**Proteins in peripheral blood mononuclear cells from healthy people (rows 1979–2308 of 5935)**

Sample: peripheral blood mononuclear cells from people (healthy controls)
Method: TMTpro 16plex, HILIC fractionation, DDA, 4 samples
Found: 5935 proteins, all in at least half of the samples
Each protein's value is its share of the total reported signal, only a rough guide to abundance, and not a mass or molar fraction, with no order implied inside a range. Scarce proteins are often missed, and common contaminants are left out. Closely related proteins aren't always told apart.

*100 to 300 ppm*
Alanine--tRNA ligase, mitochondrial (AARS2); ATP-binding cassette sub-family F member 3 (ABCF3); Golgi resident protein GCP60 (ACBD3); Acyl-coenzyme A thioesterase 1 (ACOT1/ACOT2); Beta-centractin (ACTR1B); Adenosine deaminase (ADA); Disintegrin and metalloproteinase domain-containing protein 10 (ADAM10); RAC-alpha serine/threonine-protein kinase (AKT1); Aldehyde dehydrogenase 1A1 (ALDH1A1); Anoctamin-6 (ANO6); Methylthioribulose-1-phosphate dehydratase (APIP); Serine/threonine-protein kinase A-Raf (ARAF); AT-rich interactive domain-containing protein 4A (ARID4A); Armadillo repeat-containing protein 8 (ARMC8); Damage-control phosphatase ARMT1 (ARMT1); Beta-arrestin-1 (ARRB1); Activating signal cointegrator 1 complex subunit 3 (ASCC3); Argininosuccinate lyase (ASL); Aspartyl/asparaginyl beta-hydroxylase (ASPH); Tether containing UBX domain for GLUT4 (ASPSCR1); Ubiquitin-like modifier-activating enzyme ATG7 (ATG7); V-type proton ATPase subunit F (ATP6V1F); Azurocidin (AZU1).
2-oxoisovalerate dehydrogenase subunit alpha, mitochondrial (BCKDHA); Bcl-2-like protein 13 (BCL2L13); Beclin-1 (BECN1); Nucleosome-remodeling factor subunit BPTF (BPTF); Bromodomain-containing protein 3 (BRD3); BRO1 domain-containing protein BROX (BROX); Calumenin (CALU); Caspase recruitment domain-containing protein 8 (CARD8); E3 ubiquitin-protein ligase CBL (CBL); Coiled-coil domain-containing protein 91 (CCDC91); T-cell surface glycoprotein CD3 gamma chain (CD3G); Cyclin-dependent kinase inhibitor 1B (CDKN1B); Centrosomal protein of 170 kDa (CEP170); Craniofacial development protein 1 (CFDP1); Chromodomain-helicase-DNA-binding protein 2 (CHD2); Protein cholesin (CHLSN); Mitochondrial disaggregase (CLPB); ATP-dependent clpX-like chaperone, mitochondrial (CLPX); Atypical kinase COQ8A, mitochondrial (COQ8A); Cytochrome c oxidase subunit 6B1 (COX6B1); Cytochrome c oxidase subunit 7A2-like, mitochondrial (COX7A2L); Cleavage and polyadenylation specificity factor subunit 3 (CPSF3); Probable serine carboxypeptidase CPVL (CPVL).
Transcriptional repressor CTCF (CTCF); RNA polymerase-associated protein CTR9 homolog (CTR9); Cytochrome b5 type B (CYB5B); Cytochrome c (CYCS); CYFIP-related Rac1 interactor A (CYRIA); Death-associated protein 1 (DAP); Aspartate--tRNA ligase, mitochondrial (DARS2); Dynactin subunit 4 (DCTN4); DDRGK domain-containing protein 1 (DDRGK1); Density-regulated protein (DENR); Dehydrogenase/reductase SDR family member 4 (DHRS4); Dehydrogenase/reductase SDR family member 7 (DHRS7); ATP-dependent RNA helicase DHX8 (DHX8); Diablo IAP-binding mitochondrial protein (DIABLO); Dimethyladenosine transferase (DIMT1); Deoxynucleotidyltransferase terminal-interacting protein 2 (DNTTIP2); Dedicator of cytokinesis protein 5 (DOCK5); Protein Dr1 (DR1); Developmentally-regulated GTP-binding protein 1 (DRG1); Deoxyuridine 5'-triphosphate nucleotidohydrolase, mitochondrial (DUT); Probable rRNA-processing protein EBP2 (EBNA1BP2); Endothelial differentiation-related factor 1 (EDF1); Elongation factor-like GTPase 1 (EFL1).
Interferon-induced, double-stranded RNA-activated protein kinase (EIF2AK2); Translation initiation factor eIF2B subunit alpha (EIF2B1); Eukaryotic translation initiation factor 4 gamma 3 (EIF4G3); Gamma-enolase (ENO2); Epiplakin (EPPK1); Enhancer of rudimentary homolog (ERH); Protein EVI2B (EVI2B); Exocyst complex component 1 (EXOC1); Junctional adhesion molecule A (F11R); Fumarylacetoacetase (FAH); Phenylalanine--tRNA ligase alpha subunit (FARSA); NADPH:adrenodoxin oxidoreductase, mitochondrial (FDXR); Four and a half LIM domains protein 1 (FHL1); Formin-binding protein 4 (FNBP4); Protein farnesyltransferase/geranylgeranyltransferase type-1 subunit alpha (FNTA); Ferritin heavy chain (FTH1); FYVE and coiled-coil domain-containing protein 1 (FYCO1); Ras GTPase-activating protein-binding protein 2 (G3BP2); Gamma-aminobutyric acid receptor-associated protein-like 2 (GABARAPL2); Transcriptional repressor p66-beta (GATAD2B); Golgi-specific brefeldin A-resistance guanine nucleotide exchange factor 1 (GBF1); Glutaryl-CoA dehydrogenase, mitochondrial (GCDH); ARF GTPase-activating protein GIT2 (GIT2).
Glycolipid transfer protein (GLTP); Mannose-1-phosphate guanylyltransferase regulatory subunit alpha (GMPPA); GMP reductase 2 (GMPR2); Golgin subfamily A member 2 (GOLGA2); G patch domain-containing protein 8 (GPATCH8); Histone H2AX (H2AX); Protein deacetylase HDAC6 (HDAC6); HEAT repeat-containing protein 1 (HEATR1); Adenosine 5'-monophosphoramidase HINT2 (HINT2); Heme oxygenase 2 (HMOX2); 3-hydroxyacyl-CoA dehydrogenase type-2 (HSD17B10); Heat shock 70 kDa protein 14 (HSPA14); Interferon-induced 35 kDa protein (IFI35); Immunoglobulin-binding protein 1 (IGBP1); Insulin-like growth factor 2 mRNA-binding protein 2 (IGF2BP2); Interferon regulatory factor 2-binding protein 2 (IRF2BP2); Ubiquitin-like protein ISG15 (ISG15); Pre-mRNA-splicing factor ISY1 homolog (ISY1); Lysine-specific histone demethylase 1A (KDM1A); Importin subunit alpha-3 (KPNA4); Kynurenine--oxoglutarate transaminase 3 (KYAT3); LEM domain-containing protein 2 (LEMD2); LIM domain and actin-binding protein 1 (LIMA1).
LIM domain-containing protein 2 (LIMD2); Lysophosphatidylcholine acyltransferase 2 (LPCAT2); U6 snRNA-associated Sm-like protein LSm6 (LSM6); Lysophospholipase-like protein 1 (LYPLAL1); Protein LZIC (LZIC); Amine oxidase [flavin-containing] B (MAOB); Mitochondrial antiviral-signaling protein (MAVS); DNA replication licensing factor MCM4 (MCM4); N(6)-adenosine-methyltransferase catalytic subunit METTL3 (METTL3); Mitofusin-2 (MFN2); Mesoderm induction early response protein 1 (MIER1); Protein MON2 homolog (MON2); Macrophage-expressed gene 1 protein (MPEG1); Large ribosomal subunit protein uL15m (MRPL15); mRNA turnover protein 4 homolog (MRTO4); c-Myc-binding protein (MYCBP); Myeloid-derived growth factor (MYDGF); N-alpha-acetyltransferase 50 (NAA50); BOS complex subunit NCLN (NCLN); NADH dehydrogenase [ubiquinone] 1 beta subcomplex subunit 11, mitochondrial (NDUFB11); NADH dehydrogenase [ubiquinone] 1 subunit C2 (NDUFC2/NDUFC2-KCTD14); NADH dehydrogenase [ubiquinone] iron-sulfur protein 4, mitochondrial (NDUFS4); NADH dehydrogenase [ubiquinone] iron-sulfur protein 6, mitochondrial (NDUFS6).
NADH dehydrogenase [ubiquinone] iron-sulfur protein 8, mitochondrial (NDUFS8); Negative elongation factor B (NELFB); Neurolysin, mitochondrial (NLN); Ribosyldihydronicotinamide dehydrogenase [quinone] (NQO2); NudC domain-containing protein 2 (NUDCD2); Nucleoporin NUP188 (NUP188); Nucleoporin NUP35 (NUP35); Protein-arginine deiminase type-2 (PADI2); Serine/threonine-protein kinase PAK 1 (PAK1); Pericentrin (PCNT); Prenylcysteine oxidase 1-like (PCYOX1L); Choline-phosphate cytidylyltransferase A (PCYT1A); Pyruvate dehydrogenase protein X component, mitochondrial (PDHX); Protein disulfide-isomerase A5 (PDIA5); Pyridoxal-dependent decarboxylase domain-containing protein 1 (PDXDC1); Xaa-Pro dipeptidase (PEPD); Prefoldin subunit 2 (PFDN2); Peptidyl-prolyl cis-trans isomerase NIMA-interacting 4 (PIN4); Pleckstrin homology domain-containing family A member 2 (PLEKHA2); DNA-directed RNA polymerase II subunit RPB3 (POLR2C); Periphilin-1 (PPHLN1); Peptidyl-prolyl cis-trans isomerase F, mitochondrial (PPIF); Peptidyl-prolyl cis-trans isomerase-like 3 (PPIL3).
Serine/threonine-protein phosphatase 1 regulatory subunit 10 (PPP1R10); Serine/threonine-protein phosphatase 6 catalytic subunit (PPP6C); 5'-AMP-activated protein kinase catalytic subunit alpha-1 (PRKAA1); cAMP-dependent protein kinase catalytic subunit beta (PRKACB); Protein kinase C alpha type (PRKCA); Pre-mRNA-splicing factor 38B (PRPF38B); Protein PRRC1 (PRRC1); Protein PRRC2A (PRRC2A); Proteasome subunit beta type-3 (PSMB3); Proteasome subunit beta type-9 (PSMB9); 26S proteasome regulatory subunit 10B (PSMC6); Transcriptional regulator QRICH1 (QRICH1); Ras-related protein Rab-24 (RAB24); Ras-related protein Rab-43 (RAB43); Ras-related protein Rab-8B (RAB8B); Geranylgeranyl transferase type-2 subunit alpha (RABGGTA); Ras association domain-containing protein 2 (RASSF2); E3 ubiquitin-protein ligase RBBP6 (RBBP6); Splicing factor 45 (RBM17); RNA-binding protein 27 (RBM27); Reticulocalbin-1 (RCN1); Proto-oncogene c-Rel (REL); Regulator of G-protein signaling 10 (RGS10).
Regulator of G-protein signaling 18 (RGS18); Regulator of G-protein signaling 3 (RGS3); GTP-binding protein Rheb (RHEB); Replication protein A 32 kDa subunit (RPA2); RNA polymerase II-associated protein 3 (RPAP3); Large ribosomal subunit protein uL10 (RPLP0); RNA 3'-terminal phosphate cyclase (RTCA); RWD domain-containing protein 1 (RWDD1); Serine--tRNA ligase, mitochondrial (SARS2); Protein scribble homolog (SCRIB); Protein transport protein Sec23A (SEC23A); Protein transport protein Sec23B (SEC23B); Translocation protein SEC62 (SEC62); Plasminogen activator inhibitor 2 (SERPINB2); Serpin H1 (SERPINH1); S-phase kinase-associated protein 1 (SKP1); Solute carrier family 25 member 3 (SLC25A3); Small acidic protein (SMAP); SWI/SNF-related matrix-associated actin-dependent regulator of chromatin subfamily B member 1 (SMARCB1); Structural maintenance of chromosomes protein 2 (SMC2); Structural maintenance of chromosomes protein 4 (SMC4); Structural maintenance of chromosomes protein 5 (SMC5); Spermine synthase (SMS).
WD40 repeat-containing protein SMU1 (SMU1); Beta-1-syntrophin (SNTB1); Signal peptidase complex subunit 2 (SPCS2); Serine/arginine-rich splicing factor 2 (SRSF2); Cohesin subunit SA-1 (STAG1); Serine/threonine-protein kinase 24 (STK24); Spermatid perinuclear RNA-binding protein (STRBP); Sin3 histone deacetylase corepressor complex component SDS3 (SUDS3); Small ubiquitin-related modifier 1 (SUMO1); ATP-dependent RNA helicase SUPV3L1, mitochondrial (SUPV3L1); Supervillin (SVIL); FAST kinase domain-containing protein 4 (TBRG4); Protein THEMIS (THEMIS); Protein TMED8 (TMED8); Thiol S-methyltransferase TMT1A (TMT1A); TNFAIP3-interacting protein 1 (TNIP1); Toll-interacting protein (TOLLIP); T cell receptor beta chain MC.7.G5 (TRB/TRBC1/TRBC2); E3 ubiquitin-protein ligase TRIM21 (TRIM21); E3 ubiquitin-protein ligase TRIM33 (TRIM33); Transient receptor potential cation channel subfamily V member 2 (TRPV2); Translin-associated protein X (TSNAX); Gamma-tubulin complex component 2 (TUBGCP2).
Alpha-taxilin (TXLNA); Ubiquitin-conjugating enzyme E2 variant 1 (UBE2V1); UBX domain-containing protein 1 (UBXN1); UBX domain-containing protein 6 (UBXN6); Ubiquitin carboxyl-terminal hydrolase isozyme L5 (UCHL5); Uridine phosphorylase 1 (UPP1); Ubiquitin carboxyl-terminal hydrolase 48 (USP48); Protein virilizer homolog (VIRMA); Vacuolar protein sorting-associated protein 33A (VPS33A); Vacuolar protein sorting-associated protein 4A (VPS4A); Vacuolar protein sorting-associated protein VTA1 homolog (VTA1); WD repeat-containing protein 81 (WDR81); Exportin-4 (XPO4); Synaptobrevin homolog YKT6 (YKT6); Zinc finger CCCH domain-containing protein 14 (ZC3H14).

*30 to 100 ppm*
Protein argonaute-2 (AGO2); AP-1 complex subunit gamma-like 2 (AP1G2); ADP-ribosylation factor GTPase-activating protein 1 (ARFGAP1); Arginyl-tRNA--protein transferase 1 (ATE1); Copper chaperone for superoxide dismutase (CCS); CD99 antigen (CD99); Cap-specific mRNA (nucleoside-2'-O-)-methyltransferase 1 (CMTR1); CCR4-NOT transcription complex subunit 3 (CNOT3); COP9 signalosome complex subunit 7b (COPS7B); RNA polymerase II subunit A C-terminal domain phosphatase (CTDP1); Cytochrome b-245 chaperone 1 (CYBC1); Cytochrome P450 20A1 (CYP20A1); D-dopachrome decarboxylase (DDT/DDTL); DNA fragmentation factor subunit alpha (DFFA); Dihydroorotate dehydrogenase (quinone), mitochondrial (DHODH); ATP-dependent DNA/RNA helicase DHX36 (DHX36); DnaJ homolog subfamily C member 5 (DNAJC5); Exocyst complex component 3 (EXOC3); Low affinity immunoglobulin gamma Fc region receptor II-a (FCGR2A/FCGR2C); Fascin (FSCN1); N-acetylgalactosaminyltransferase 7 (GALNT7); Golgi phosphoprotein 3 (GOLPH3); Golgi reassembly-stacking protein 2 (GORASP2); General transcription factor IIF subunit 1 (GTF2F1); Granzyme K (GZMK); HEAT repeat-containing protein 5B (HEATR5B).
Probable E3 ubiquitin-protein ligase HERC4 (HERC4); 3-hydroxyisobutyrate dehydrogenase, mitochondrial (HIBADH); Protein HTATIP2 (HTATIP2); Interleukin-1 receptor-associated kinase 3 (IRAK3); Isochorismatase domain-containing protein 1 (ISOC1); Protein IWS1 homolog (IWS1); Ragulator complex protein LAMTOR3 (LAMTOR3); Leucine-rich repeat-containing protein 59 (LRRC59); MAP kinase-activated protein kinase 3 (MAPKAPK3); Protein max (MAX); DNA replication licensing factor MCM2 (MCM2); Mediator of DNA damage checkpoint protein 1 (MDC1); Pyrin (MEFV); Melanoma inhibitory activity protein 2 (MIA2); Mannose-6-phosphate isomerase (MPI); Small ribosomal subunit protein mS27 (MRPS27); Unconventional myosin-Ie (MYO1E); Protein mono-ADP-ribosyltransferase PARP10 (PARP10); Prenylcysteine oxidase 1 (PCYOX1); [Pyruvate dehydrogenase (acetyl-transferring)] kinase isozyme 3, mitochondrial (PDK3); PDZ and LIM domain protein 7 (PDLIM7); Bifunctional polynucleotide phosphatase/kinase (PNKP); Amidophosphoribosyltransferase (PPAT); Phosphopantothenate--cysteine ligase (PPCS); Peptidyl-prolyl cis-trans isomerase G (PPIG); RING-type E3 ubiquitin-protein ligase PPIL2 (PPIL2).
Peptidyl-prolyl cis-trans isomerase-like 4 (PPIL4); Protein phosphatase inhibitor 2 (PPP1R2/PPP1R2B); Protein arginine N-methyltransferase 5 (PRMT5); Proteasome inhibitor PI31 subunit (PSMF1); Ral GTPase-activating protein subunit beta (RALGAPB); RNA-binding protein 12B (RBM12B); Replication factor C subunit 4 (RFC4); Large ribosomal subunit protein eL20 (RPL18A); Protein SDA1 homolog (SDAD1); Protein transport protein Sec24D (SEC24D); P-selectin (SELP); Actin-histidine N-methyltransferase (SETD3); SH2 domain-containing protein 1A (SH2D1A); Monocarboxylate transporter 4 (SLC16A3); Synaptosomal-associated protein 23 (SNAP23); Sterol O-acyltransferase 1 (SOAT1); Signal transducing adapter molecule 1 (STAM); TBC1 domain family member 10B (TBC1D10B); Carabin (TBC1D10C); Tubulin-specific chaperone D (TBCD); Tyrosyl-DNA phosphodiesterase 1 (TDP1); Mitochondrial import inner membrane translocase subunit TIM50 (TIMM50); Transmembrane emp24 domain-containing protein 10 (TMED10); Transportin-3 (TNPO3); BRCA1-A complex subunit RAP80 (UIMC1); Ubiquitin carboxyl-terminal hydrolase 3 (USP3).
Guanine nucleotide exchange factor VAV3 (VAV3); Intermembrane lipid transfer protein VPS13A (VPS13A); Vacuolar protein-sorting-associated protein 25 (VPS25); WD repeat-containing protein 18 (WDR18); Transcriptional repressor protein YY1 (YY1); MYND-type zinc finger-containing chromatin reader ZMYND8 (ZMYND8); Zinc finger protein 185 (ZNF185).